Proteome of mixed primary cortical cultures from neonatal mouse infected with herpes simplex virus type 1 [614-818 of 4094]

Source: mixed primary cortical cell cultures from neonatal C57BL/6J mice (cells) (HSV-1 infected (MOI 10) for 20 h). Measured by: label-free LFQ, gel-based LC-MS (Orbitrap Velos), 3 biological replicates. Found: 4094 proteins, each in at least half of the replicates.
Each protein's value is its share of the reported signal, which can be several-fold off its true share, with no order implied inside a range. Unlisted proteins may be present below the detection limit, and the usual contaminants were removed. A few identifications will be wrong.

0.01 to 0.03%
Abcd3 ATP-binding cassette sub-family D member 3
Acaa1a/Acaa1b 3-ketoacyl-CoA thiolase A, peroxisomal
Acsf2 Medium-chain acyl-CoA ligase ACSF2, mitochondrial
Adh5 Alcohol dehydrogenase class-3
Aifm1 Apoptosis-inducing factor 1, mitochondrial
Ak3 GTP:AMP phosphotransferase AK3, mitochondrial
Aldh18a1 Delta-1-pyrroline-5-carboxylate synthase
Aldh1l2 Mitochondrial 10-formyltetrahydrofolate dehydrogenase
Aldh4a1 Delta-1-pyrroline-5-carboxylate dehydrogenase, mitochondrial
Ank2 Ankyrin-2
Anxa3 Annexin A3
Ap1m1 AP-1 complex subunit mu-1
Ap2a1 AP-2 complex subunit alpha-1
Ap2m1 AP-2 complex subunit mu
Apmap Adipocyte plasma membrane-associated protein
Aprt Adenine phosphoribosyltransferase
Arhgap1 Rho GTPase-activating protein 1
Asah1 Acid ceramidase
Atp1b2 Sodium/potassium-transporting ATPase subunit beta-2
Atp5if1 ATPase inhibitor, mitochondrial
Atr Serine/threonine-protein kinase ATR
Atxn10 Ataxin-10
Banf1 Barrier-to-autointegration factor
Bdh1 D-beta-hydroxybutyrate dehydrogenase, mitochondrial
Bpnt1 3'(2'),5'-bisphosphate nucleotidase 1
Bsg Basigin
Bub3 Mitotic checkpoint protein BUB3
Cad Multifunctional protein CAD
Calb2 Calretinin
Camk2b Calcium/calmodulin-dependent protein kinase type II subunit beta
Capn2 Calpain-2 catalytic subunit
Capza1 F-actin-capping protein subunit alpha-1
Capza2 F-actin-capping protein subunit alpha-2
Cars1 Cysteine--tRNA ligase, cytoplasmic
Casp3 Caspase-3
Ccar2 Cell cycle and apoptosis regulator protein 2
Chd4 Chromodomain-helicase-DNA-binding protein 4
Cmpk1 UMP-CMP kinase
Cndp2 Cytosolic non-specific dipeptidase
Cnn3 Calponin-3
Cops3 COP9 signalosome complex subunit 3
Cops4 COP9 signalosome complex subunit 4
Cox6b1 Cytochrome c oxidase subunit 6B1
Cox7a2 Cytochrome c oxidase subunit 7A2, mitochondrial
Crkl Crk-like protein
Ctbp1 C-terminal-binding protein 1
Cul3 Cullin-3
Cxadr Coxsackievirus and adenovirus receptor homolog
Cyb5b Cytochrome b5 type B
Cyfip2 Cytoplasmic FMR1-interacting protein 2
Ddx6 Probable ATP-dependent RNA helicase DDX6
Decr1 2,4-dienoyl-CoA reductase [(3E)-enoyl-CoA-producing], mitochondrial
Dnajb11 DnaJ homolog subfamily B member 11
Dnm1l Dynamin-1-like protein
Dnm2 Dynamin-2
Dync1i2 Cytoplasmic dynein 1 intermediate chain 2
Dynll2 Dynein light chain 2, cytoplasmic
Eif2s1 Eukaryotic translation initiation factor 2 subunit 1
Eif3c Eukaryotic translation initiation factor 3 subunit C
Eif3e Eukaryotic translation initiation factor 3 subunit E
Eif3i Eukaryotic translation initiation factor 3 subunit I
Eif3l Eukaryotic translation initiation factor 3 subunit L
Eif4a2 Eukaryotic initiation factor 4A-II
Eif4g1 Eukaryotic translation initiation factor 4 gamma 1
Eif4g3 Eukaryotic translation initiation factor 4 gamma 3
Elob Elongin-B
Emc1 ER membrane protein complex subunit 1
Eno2 Gamma-enolase
Ergic1 Endoplasmic reticulum-Golgi intermediate compartment protein 1
Erp44 Endoplasmic reticulum resident protein 44
Fbl rRNA 2'-O-methyltransferase fibrillarin
Fkbp1a Peptidyl-prolyl cis-trans isomerase FKBP1A
Fth1 Ferritin heavy chain
Gap43 Neuromodulin
Gcn1 Stalled ribosome sensor GCN1
Gda Guanine deaminase
Glb1 Beta-galactosidase
Glo1 Lactoylglutathione lyase
Gnaq Guanine nucleotide-binding protein G(q) subunit alpha
Gns N-acetylglucosamine-6-sulfatase
Gpm6a Neuronal membrane glycoprotein M6-a
Grb2 Growth factor receptor-bound protein 2
Gsn Gelsolin
H1-0 Histone H1.0
Hdac2 Histone deacetylase 2
Hdgf Hepatoma-derived growth factor
Hnrnpdl Heterogeneous nuclear ribonucleoprotein D-like
Hnrnpul2 Heterogeneous nuclear ribonucleoprotein U-like protein 2
Hp1bp3 Heterochromatin protein 1-binding protein 3
Iars2 Isoleucine--tRNA ligase, mitochondrial
Idh3b Isocitrate dehydrogenase
Idh3g Isocitrate dehydrogenase [NAD] subunit gamma 1, mitochondrial
Idi1 Isopentenyl-diphosphate Delta-isomerase 1
Igf2r Cation-independent mannose-6-phosphate receptor
Ipo9 Importin-9
Isoc1 Isochorismatase domain-containing protein 1
Kpna3 Importin subunit alpha-4
Ktn1 Kinectin
Letm1 Mitochondrial proton/calcium exchanger protein
Lrpap1 Alpha-2-macroglobulin receptor-associated protein
Lxn Latexin
Maoa Amine oxidase [flavin-containing] A
Map4 Microtubule-associated protein 4
Mapt Microtubule-associated protein tau
Mcm3 DNA replication licensing factor MCM3
Mcm7 DNA replication licensing factor MCM7
Me1 NADP-dependent malic enzyme
Mlec Malectin
Nadk2 NAD kinase 2, mitochondrial
Nckap1 Nck-associated protein 1
Ncstn Nicastrin
Ndufa13 NADH dehydrogenase [ubiquinone] 1 alpha subcomplex subunit 13
Ndufa6 NADH dehydrogenase [ubiquinone] 1 alpha subcomplex subunit 6
Ndufab1 Acyl carrier protein, mitochondrial
Ndufb5 NADH dehydrogenase [ubiquinone] 1 beta subcomplex subunit 5, mitochondrial
Ndufb8 NADH dehydrogenase [ubiquinone] 1 beta subcomplex subunit 8, mitochondrial
Nipsnap1 Protein NipSnap homolog 1
Nipsnap2 Protein NipSnap homolog 2
Nipsnap3b Protein NipSnap homolog 3B
Nme1 Nucleoside diphosphate kinase A
Nptn Neuroplastin
Nrdc Nardilysin
Nt5dc3 5'-nucleotidase domain-containing protein 3
Nutf2 Nuclear transport factor 2
Ogdhl 2-oxoglutarate dehydrogenase-like, mitochondrial
Oplah 5-oxoprolinase
Paics Bifunctional phosphoribosylaminoimidazole carboxylase/phosphoribosylaminoimidazole succinocarboxamide synthetase
Pccb Propionyl-CoA carboxylase beta chain, mitochondrial
Pcna Proliferating cell nuclear antigen
Pcyox1l Prenylcysteine oxidase 1-like
Pdgfrb Platelet-derived growth factor receptor beta
Picalm Phosphatidylinositol-binding clathrin assembly protein
Pitrm1 Presequence protease, mitochondrial
Plxnb2 Plexin-B2
Ppp1cb Serine/threonine-protein phosphatase PP1-beta catalytic subunit
Ppp2r2a Serine/threonine-protein phosphatase 2A 55 kDa regulatory subunit B alpha isoform
Ppp3cb Serine/threonine-protein phosphatase 2B catalytic subunit beta isoform
Psip1 PC4 and SFRS1-interacting protein
Psmc1 26S proteasome regulatory subunit 4
Psmc4 26S proteasome regulatory subunit 6B
Psmc5 26S proteasome regulatory subunit 8
Psmc6 26S proteasome regulatory subunit 10B
Psme2 Proteasome activator complex subunit 2
Pspc1 Paraspeckle component 1
Psph Phosphoserine phosphatase
Ptpa Serine/threonine-protein phosphatase 2A activator
Puf60 Poly(U)-binding-splicing factor PUF60
Qars1 Glutamine--tRNA ligase
Qdpr Dihydropteridine reductase
Rab31 Ras-related protein Rab-31
Rars1 Arginine--tRNA ligase, cytoplasmic
Rbbp7 Histone-binding protein RBBP7
Rbm3 RNA-binding protein 3
Rcc2 Protein RCC2
Reep5 Receptor expression-enhancing protein
Rpl11 Large ribosomal subunit protein uL5
Rpl19 Large ribosomal subunit protein eL19
Rpl30 Large ribosomal subunit protein eL30
Rpl35a Large ribosomal subunit protein eL33
Rps20 Small ribosomal subunit protein uS10
Rps21 Small ribosomal subunit protein eS21
Rps3a Small ribosomal subunit protein eS1
Rrbp1 Ribosome-binding protein 1
Sar1a Small COPII coat GTPase SAR1A
Scp2 Sterol carrier protein 2
Sec22b Vesicle-trafficking protein SEC22b
Sec23a Protein transport protein Sec23A
Sema6a Semaphorin-6A
Septin3 Neuronal-specific septin-3
Septin5 Septin-5
Sf3a1 Splicing factor 3A subunit 1
Sgpl1 Sphingosine-1-phosphate lyase 1
Sgta Small glutamine-rich tetratricopeptide repeat-containing protein alpha
Slc25a1 Tricarboxylate transport protein, mitochondrial
Slc25a18 Mitochondrial glutamate carrier 2
Smc2 Structural maintenance of chromosomes protein 2
Snrpe Small nuclear ribonucleoprotein E
Srm Spermidine synthase
Srsf2 Serine/arginine-rich splicing factor 2
Ssr1 Translocon-associated protein subunit alpha
Ssrp1 FACT complex subunit SSRP1
Stmn2 Stathmin-2
Stoml2 Stomatin-like protein 2, mitochondrial
Strap Serine-threonine kinase receptor-associated protein
Sucla2 Succinate--CoA ligase [ADP-forming] subunit beta, mitochondrial
Suclg1 Succinate--CoA ligase [ADP/GDP-forming] subunit alpha, mitochondrial
Tagln Transgelin
Tars1 Threonine--tRNA ligase 1, cytoplasmic
Tfg TFG protein
Tm9sf3 Transmembrane 9 superfamily member 3
Tmed7 Transmembrane emp24 domain-containing protein 7
Tmed9 Transmembrane emp24 domain-containing protein 9
Tmem43 Transmembrane protein 43
Tmsb10 Thymosin beta-10
Top1 DNA topoisomerase 1
Tst Thiosulfate sulfurtransferase
Txndc5 Thioredoxin domain-containing protein 5
U2af2 Splicing factor U2AF 65 kDa subunit
Ube2k Ubiquitin-conjugating enzyme E2 K
Uqcrfs1 Cytochrome b-c1 complex subunit Rieske, mitochondrial
Uso1 General vesicular transport factor p115
Vapa Vesicle-associated membrane protein-associated protein A
Vat1 Synaptic vesicle membrane protein VAT-1 homolog
Vps29 Vacuolar protein sorting-associated protein 29
Ykt6 Synaptobrevin homolog YKT6